Candida albicans SEC4 – Ras-related protein SEC4 [P0CY31]

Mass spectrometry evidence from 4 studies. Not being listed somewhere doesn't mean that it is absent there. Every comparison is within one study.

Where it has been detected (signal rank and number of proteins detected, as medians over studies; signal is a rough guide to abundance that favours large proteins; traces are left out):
bone marrow-derived macrophages (Mus musculus with Candida albicans) | rank 1200 of 9300 (1 study)
cultured cells | rank 940 of 3600 (3 studies, 540 to 1100)

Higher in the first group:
Lee medium vs YNB minimal medium [Candida albicans SC5314 cells]: 1.8x (n=4)